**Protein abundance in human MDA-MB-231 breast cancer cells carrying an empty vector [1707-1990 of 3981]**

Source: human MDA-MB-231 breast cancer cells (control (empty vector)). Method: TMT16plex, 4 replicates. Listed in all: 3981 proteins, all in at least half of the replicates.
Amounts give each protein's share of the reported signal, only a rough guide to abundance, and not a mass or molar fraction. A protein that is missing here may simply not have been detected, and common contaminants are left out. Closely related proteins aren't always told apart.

| Gene name | Protein name | Share (ppm) |
| --- | --- | --- |
| CZIB | CXXC motif containing zinc binding protein | 59 |
| SOAT1 | Sterol O-acyltransferase 1 | 59 |
| PC | Pyruvate carboxylase, mitochondrial | 59 |
| FAM114A2 | Protein FAM114A2 | 59 |
| PLOD1 | Procollagen-lysine,2-oxoglutarate 5-dioxygenase 1 | 59 |
| TIMM8A | Mitochondrial import inner membrane translocase subunit Tim8 A | 59 |
| GIPC1 | PDZ domain-containing protein GIPC1 | 58 |
| TMEM33 | Transmembrane protein 33 | 58 |
| UCHL5 | Ubiquitin carboxyl-terminal hydrolase isozyme L5 | 58 |
| TJP1 | Tight junction protein 1 | 58 |
| CPSF2 | Cleavage and polyadenylation specificity factor subunit 2 | 58 |
| CAPZA2 | F-actin-capping protein subunit alpha-2 | 58 |
| ATP6V1H | V-type proton ATPase subunit H | 58 |
| WASF2 | Actin-binding protein WASF2 | 58 |
| GAR1 | H/ACA ribonucleoprotein complex subunit 1 | 58 |
| IMUP | Immortalization up-regulated protein | 58 |
| RPP40 | Ribonuclease P protein subunit p40 | 58 |
| BRK1 | Protein BRICK1 | 58 |
| CHAMP1 | Chromosome alignment-maintaining phosphoprotein 1 | 58 |
| FASTKD2 | FAST kinase domain-containing protein 2, mitochondrial | 58 |
| GNL2 | Nucleolar GTP-binding protein 2 | 58 |
| NDUFS2 | NADH dehydrogenase [ubiquinone] iron-sulfur protein 2, mitochondrial | 58 |
| UBXN7 | UBX domain-containing protein 7 | 57 |
| WDR5 | WD repeat-containing protein 5 | 57 |
| CHMP5 | Charged multivesicular body protein 5 | 57 |
| NPC2 | NPC intracellular cholesterol transporter 2 | 57 |
| DCUN1D1 | DCN1-like protein 1 | 57 |
| ERLIN1 | Erlin-1 | 57 |
| EPHA2 | Ephrin type-A receptor 2 | 57 |
| NIBAN1 | Protein Niban 1 | 57 |
| AGO2 | Protein argonaute-2 | 57 |
| ITGA2 | Integrin alpha-2 | 57 |
| TFIP11 | Tuftelin-interacting protein 11 | 56 |
| RSU1 | Ras suppressor protein 1 | 56 |
| ARID1A | AT-rich interactive domain-containing protein 1A | 56 |
| AKAP12 | A-kinase anchor protein 12 | 56 |
| TOE1 | Target of EGR1 protein 1 | 56 |
| FLOT1 | Flotillin-1 | 56 |
| SREK1 | Splicing regulatory glutamine/lysine-rich protein 1 | 56 |
| ABCD3 | ATP-binding cassette sub-family D member 3 | 55 |
| CARM1 | Histone-arginine methyltransferase CARM1 | 55 |
| ASPH | Aspartyl/asparaginyl beta-hydroxylase | 55 |
| DUS3L | tRNA-dihydrouridine(47) synthase [NAD(P)(+)]-like | 55 |
| EFL1 | Elongation factor-like GTPase 1 | 55 |
| PITPNA | Phosphatidylinositol transfer protein alpha isoform | 55 |
| VPS37B | Vacuolar protein sorting-associated protein 37B | 55 |
| IGF2BP3 | Insulin-like growth factor 2 mRNA-binding protein 3 | 55 |
| PHF5A | PHD finger-like domain-containing protein 5A | 55 |
| DHCR7 | 7-dehydrocholesterol reductase | 55 |
| TM9SF4 | Transmembrane 9 superfamily member 4 | 55 |
| SMARCAD1 | SWI/SNF-related matrix-associated actin-dependent regulator of chromatin subfamily A containing DEAD/H box 1 | 55 |
| MGST1 | Microsomal glutathione S-transferase 1 | 55 |
| TPD52 | Tumor protein D52 | 54 |
| MOGS | Mannosyl-oligosaccharide glucosidase | 54 |
| LSM7 | U6 snRNA-associated Sm-like protein LSm7 | 54 |
| AURKA | Aurora kinase A | 54 |
| LPP | Lipoma-preferred partner | 54 |
| ATXN2 | Ataxin-2 | 54 |
| CPSF1 | Cleavage and polyadenylation specificity factor subunit 1 | 54 |
| NOP53 | Ribosome biogenesis protein NOP53 | 54 |
| CHCHD3 | MICOS complex subunit MIC19 | 54 |
| PAWR | PRKC apoptosis WT1 regulator protein | 54 |
| PTPN23 | Tyrosine-protein phosphatase non-receptor type 23 | 54 |
| WBP11 | WW domain-binding protein 11 | 54 |
| SF3B4 | Splicing factor 3B subunit 4 | 54 |
| WDHD1 | WD repeat and HMG-box DNA-binding protein 1 | 54 |
| PWP1 | Periodic tryptophan protein 1 homolog | 54 |
| UBE2O | (E3-independent) E2 ubiquitin-conjugating enzyme | 53 |
| C11orf98 | Uncharacterized protein C11orf98 | 53 |
| OSBPL9 | Oxysterol-binding protein-related protein 9 | 53 |
| CAVIN2 | Caveolae-associated protein 2 | 53 |
| NOM1 | Nucleolar MIF4G domain-containing protein 1 | 53 |
| NFKB1 | Nuclear factor NF-kappa-B p105 subunit | 53 |
| HECTD1 | E3 ubiquitin-protein ligase HECTD1 | 53 |
| SCYL1 | N-terminal kinase-like protein | 53 |
| GSDME | Gasdermin-E | 53 |
| CAP2 | Adenylyl cyclase-associated protein 2 | 53 |
| BUD31 | Protein BUD31 homolog | 53 |
| RBM10 | RNA-binding protein 10 | 53 |
| LANCL2 | LanC-like protein 2 | 53 |
| TMEM43 | Transmembrane protein 43 | 53 |
| ARF5 | ADP-ribosylation factor 5 | 53 |
| HACD3 | Very-long-chain (3R)-3-hydroxyacyl-CoA dehydratase 3 | 53 |
| ALDH1B1 | Aldehyde dehydrogenase X, mitochondrial | 53 |
| FAF2 | FAS-associated factor 2 | 53 |
| EXOSC8 | Exosome complex component RRP43 | 53 |
| CLPX | ATP-dependent clpX-like chaperone, mitochondrial | 53 |
| STAMBP | STAM-binding protein | 53 |
| SNRPA | U1 small nuclear ribonucleoprotein A | 52 |
| NAE1 | NEDD8-activating enzyme E1 regulatory subunit | 52 |
| CDK6 | Cyclin-dependent kinase 6 | 52 |
| LUZP1 | Leucine zipper protein 1 | 52 |
| PLIN2 | Perilipin-2 | 52 |
| CNPY2 | Protein canopy homolog 2 | 52 |
| RTF1 | RNA polymerase-associated protein RTF1 homolog | 52 |
| RBM42 | RNA-binding protein 42 | 52 |
| AAR2 | Protein AAR2 homolog | 52 |
| FERMT3 | Fermitin family homolog 3 | 52 |
| NSA2 | Ribosome biogenesis protein NSA2 homolog | 52 |
| SRPRA | Signal recognition particle receptor subunit alpha | 52 |
| KYAT3 | Kynurenine--oxoglutarate transaminase 3 | 52 |
| TBC1D4 | TBC1 domain family member 4 | 52 |
| LACTB2 | Endoribonuclease LACTB2 | 52 |
| JMJD6 | Bifunctional arginine demethylase and lysyl-hydroxylase JMJD6 | 51 |
| VAPB | Vesicle-associated membrane protein-associated protein B/C | 51 |
| DHX29 | ATP-dependent RNA helicase DHX29 | 51 |
| THOC3 | THO complex subunit 3 | 51 |
| PPP4C | Serine/threonine-protein phosphatase 4 catalytic subunit | 51 |
| RSF1 | Remodeling and spacing factor 1 | 51 |
| DCTD | Deoxycytidylate deaminase | 51 |
| POLR2E | DNA-directed RNA polymerases I, II, and III subunit RPABC1 | 51 |
| ACOT13 | Acyl-coenzyme A thioesterase 13 | 51 |
| PSMF1 | Proteasome inhibitor PI31 subunit | 51 |
| PPT1 | Palmitoyl-protein thioesterase 1 | 51 |
| ARAP1 | Arf-GAP with Rho-GAP domain, ANK repeat and PH domain-containing protein 1 | 51 |
| ME1 | NADP-dependent malic enzyme | 51 |
| VAC14 | Protein VAC14 homolog | 51 |
| NRBP1 | Nuclear receptor-binding protein | 51 |
| CRYZ | Quinone oxidoreductase | 51 |
| NUDCD2 | NudC domain-containing protein 2 | 51 |
| PRPF38B | Pre-mRNA-splicing factor 38B | 51 |
| NUDT2 | Bis(5'-nucleosyl)-tetraphosphatase [asymmetrical] | 51 |
| TBL1XR1 | F-box-like/WD repeat-containing protein TBL1XR1 | 51 |
| BCL2L1 | Bcl-2-like protein 1 | 51 |
| NUP88 | Nuclear pore complex protein Nup88 | 51 |
| POLDIP3 | Polymerase delta-interacting protein 3 | 51 |
| SPAG7 | Sperm-associated antigen 7 | 50 |
| CNOT9 | CCR4-NOT transcription complex subunit 9 | 50 |
| THUMPD1 | THUMP domain-containing protein 1 | 50 |
| ITGA3 | Integrin alpha-3 | 50 |
| NCSTN | Nicastrin | 50 |
| CFDP1 | Craniofacial development protein 1 | 50 |
| PITHD1 | PITH domain-containing protein 1 | 50 |
| PRXL2A | Peroxiredoxin-like 2A | 50 |
| UBL4A | Ubiquitin-like protein 4A | 50 |
| CHAC2 | Glutathione-specific gamma-glutamylcyclotransferase 2 | 50 |
| ADISSP | Adipose-secreted signaling protein | 50 |
| EXOC1 | Exocyst complex component 1 | 50 |
| FAM98B | Protein FAM98B | 50 |
| AATF | Protein AATF | 49 |
| ESF1 | ESF1 homolog | 49 |
| EXOSC2 | Exosome complex component RRP4 | 49 |
| KNTC1 | Kinetochore-associated protein 1 | 49 |
| SNX12 | Sorting nexin-12 | 49 |
| SHMT1 | Serine hydroxymethyltransferase, cytosolic | 49 |
| NIP7 | 60S ribosome subunit biogenesis protein NIP7 homolog | 49 |
| PPP4R3A | Serine/threonine-protein phosphatase 4 regulatory subunit 3A | 49 |
| SLC4A1AP | Kanadaptin | 49 |
| PIN4 | Peptidyl-prolyl cis-trans isomerase NIMA-interacting 4 | 49 |
| GNAI2 | Guanine nucleotide-binding protein G(i) subunit alpha-2 | 49 |
| PML | Protein PML | 49 |
| ESYT2 | Extended synaptotagmin-2 | 49 |
| SARS2 | Serine--tRNA ligase, mitochondrial | 49 |
| MRPL49 | Large ribosomal subunit protein mL49 | 49 |
| EXOSC1 | Exosome complex component CSL4 | 48 |
| PCYOX1 | Prenylcysteine oxidase 1 | 48 |
| RTCA | RNA 3'-terminal phosphate cyclase | 48 |
| ARMT1 | Damage-control phosphatase ARMT1 | 48 |
| RBM15 | RNA-binding protein 15 | 48 |
| CTSB | Cathepsin B | 48 |
| ZFR | Zinc finger RNA-binding protein | 48 |
| UBQLN1 | Ubiquilin-1 | 48 |
| RBM6 | RNA-binding protein 6 | 48 |
| FBXO22 | F-box only protein 22 | 48 |
| NAPG | Gamma-soluble NSF attachment protein | 48 |
| UTP18 | U3 small nucleolar RNA-associated protein 18 homolog | 48 |
| SNX5 | Sorting nexin-5 | 48 |
| UBE2Q1 | Ubiquitin-conjugating enzyme E2 Q1 | 48 |
| CHMP3 | Charged multivesicular body protein 3 | 48 |
| PLCG1 | 1-phosphatidylinositol 4,5-bisphosphate phosphodiesterase gamma-1 | 48 |
| GALK1 | Galactokinase | 48 |
| GNE | Bifunctional UDP-N-acetylglucosamine 2-epimerase/N-acetylmannosamine kinase | 48 |
| PHAX | Phosphorylated adapter RNA export protein | 48 |
| LSM12 | Protein LSM12 | 48 |
| THUMPD3 | tRNA (guanine(6)-N(2))-methyltransferase THUMP3 | 48 |
| LZIC | Protein LZIC | 47 |
| MTX2 | Metaxin-2 | 47 |
| NUCKS1 | Nuclear ubiquitous casein and cyclin-dependent kinase substrate 1 | 47 |
| KYNU | Kynureninase | 47 |
| SPCS3 | Signal peptidase complex subunit 3 | 47 |
| AP3M1 | AP-3 complex subunit mu-1 | 47 |
| CHMP1A | Charged multivesicular body protein 1a | 47 |
| ILKAP | Integrin-linked kinase-associated serine/threonine phosphatase 2C | 47 |
| THOC6 | THO complex subunit 6 | 47 |
| FHL2 | Four and a half LIM domains protein 2 | 47 |
| FKBP1A | Peptidyl-prolyl cis-trans isomerase FKBP1A | 47 |
| AARSD1 | Alanyl-tRNA editing protein Aarsd1 | 47 |
| CD9 | CD9 antigen | 47 |
| MACROD1 | ADP-ribose glycohydrolase MACROD1 | 47 |
| PPIL3 | Peptidyl-prolyl cis-trans isomerase-like 3 | 47 |
| AFG2A | ATPase family gene 2 protein homolog A | 46 |
| FHOD1 | FH1/FH2 domain-containing protein 1 | 46 |
| SRPRB | Signal recognition particle receptor subunit beta | 46 |
| TRAPPC3 | Trafficking protein particle complex subunit 3 | 46 |
| MYCBP | c-Myc-binding protein | 46 |
| H3-3A | Histone H3.3 | 46 |
| OGFR | Opioid growth factor receptor | 46 |
| PNO1 | RNA-binding protein PNO1 | 46 |
| RPIA | Ribose-5-phosphate isomerase | 46 |
| DHFR | Dihydrofolate reductase | 46 |
| MEMO1 | Protein MEMO1 | 46 |
| BCAR1 | Breast cancer anti-estrogen resistance protein 1 | 46 |
| VPS4B | Vacuolar protein sorting-associated protein 4B | 46 |
| SNAP23 | Synaptosomal-associated protein 23 | 46 |
| CTSA | Lysosomal protective protein | 46 |
| SRSF4 | Serine/arginine-rich splicing factor 4 | 46 |
| SEC63 | Translocation protein SEC63 homolog | 46 |
| DDX55 | ATP-dependent RNA helicase DDX55 | 46 |
| SEC23IP | SEC23-interacting protein | 46 |
| MRPL40 | Large ribosomal subunit protein mL40 | 46 |
| DARS2 | Aspartate--tRNA ligase, mitochondrial | 46 |
| MRPL37 | Large ribosomal subunit protein mL37 | 46 |
| MTPN | Myotrophin | 46 |
| IMPDH1 | Inosine-5'-monophosphate dehydrogenase 1 | 46 |
| RB1 | Retinoblastoma-associated protein | 45 |
| EMC1 | ER membrane protein complex subunit 1 | 45 |
| CHD1 | Chromodomain-helicase-DNA-binding protein 1 | 45 |
| RRP8 | Ribosomal RNA-processing protein 8 | 45 |
| IFIT5 | Interferon-induced protein with tetratricopeptide repeats 5 | 45 |
| MRPL47 | Large ribosomal subunit protein uL29m | 45 |
| UBTF | Nucleolar transcription factor 1 | 45 |
| WDR18 | WD repeat-containing protein 18 | 45 |
| GTF3C4 | General transcription factor 3C polypeptide 4 | 45 |
| TMEM109 | Voltage-gated monoatomic cation channel TMEM109 | 45 |
| RALA | Ras-related protein Ral-A | 45 |
| ARFIP1 | Arfaptin-1 | 45 |
| CARHSP1 | Calcium-regulated heat-stable protein 1 | 45 |
| ERCC6L | DNA excision repair protein ERCC-6-like | 45 |
| EXOSC6 | Exosome complex component MTR3 | 45 |
| PTRH2 | Peptidyl-tRNA hydrolase 2, mitochondrial | 45 |
| KDM1A | Lysine-specific histone demethylase 1A | 45 |
| RIF1 | Telomere-associated protein RIF1 | 45 |
| GPKOW | G-patch domain and KOW motifs-containing protein | 45 |
| SPAG9 | C-Jun-amino-terminal kinase-interacting protein 4 | 44 |
| CUL4A | Cullin-4A | 44 |
| DRAP1 | Dr1-associated corepressor | 44 |
| DDX54 | ATP-dependent RNA helicase DDX54 | 44 |
| KLC2 | Kinesin light chain 2 | 44 |
| FAM91A1 | Protein FAM91A1 | 44 |
| PLCB3 | 1-phosphatidylinositol 4,5-bisphosphate phosphodiesterase beta-3 | 44 |
| NCLN | BOS complex subunit NCLN | 44 |
| DAP | Death-associated protein 1 | 44 |
| PRKAG1 | 5'-AMP-activated protein kinase subunit gamma-1 | 44 |
| YARS2 | Tyrosine--tRNA ligase, mitochondrial | 43 |
| SLTM | SAFB-like transcription modulator | 43 |
| CTCF | Transcriptional repressor CTCF | 43 |
| UBR7 | Putative E3 ubiquitin-protein ligase UBR7 | 43 |
| NPM3 | Nucleoplasmin-3 | 43 |
| MBOAT7 | Membrane-bound acylglycerophosphatidylinositol O-acyltransferase MBOAT7 | 43 |
| INPP1 | Inositol polyphosphate 1-phosphatase | 43 |
| FADD | FAS-associated death domain protein | 43 |
| SERPINE1 | Plasminogen activator inhibitor 1 | 43 |
| EPS8L2 | Epidermal growth factor receptor kinase substrate 8-like protein 2 | 43 |
| CCDC47 | PAT complex subunit CCDC47 | 43 |
| ACY1 | Aminoacylase-1 | 43 |
| SEC24B | Protein transport protein Sec24B | 43 |
| CMBL | Carboxymethylenebutenolidase homolog | 43 |
| POLR1B | DNA-directed RNA polymerase I subunit RPA2 | 43 |
| OSBPL8 | Oxysterol-binding protein-related protein 8 | 43 |
| MAD1L1 | Mitotic spindle assembly checkpoint protein MAD1 | 43 |
| COX7C | Cytochrome c oxidase subunit 7C, mitochondrial | 43 |
| CIP2A | Protein CIP2A | 43 |
| ENOPH1 | Enolase-phosphatase E1 | 43 |
| LSM3 | U6 snRNA-associated Sm-like protein LSm3 | 43 |
| ZNRD2 | Protein ZNRD2 | 43 |
| NUP43 | Nucleoporin Nup43 | 43 |
| CCNB1 | G2/mitotic-specific cyclin-B1 | 43 |
| WDR26 | WD repeat-containing protein 26 | 42 |
| SRFBP1 | Serum response factor-binding protein 1 | 42 |
| PPP4R1 | Serine/threonine-protein phosphatase 4 regulatory subunit 1 | 42 |
| HLA-C | HLA class I histocompatibility antigen, C alpha chain | 42 |
| SEC61B | Protein transport protein Sec61 subunit beta | 42 |
| NCDN | Neurochondrin | 42 |
| PPP3CA | Protein phosphatase 3 catalytic subunit alpha | 42 |
| PPP3R1 | Calcineurin subunit B type 1 | 42 |
| BICD2 | Protein bicaudal D homolog 2 | 42 |
| UBXN1 | UBX domain-containing protein 1 | 42 |
| PALS2 | Protein PALS2 | 42 |
| SAAL1 | Protein SAAL1 | 42 |
| POLR1E | DNA-directed RNA polymerase I subunit RPA49 | 42 |
| AIFM1 | Apoptosis-inducing factor 1, mitochondrial | 42 |
| EXOC4 | Exocyst complex component 4 | 42 |
| PAIP1 | Polyadenylate-binding protein-interacting protein 1 | 42 |
| LIMS1 | LIM and senescent cell antigen-like-containing domain protein 1 | 42 |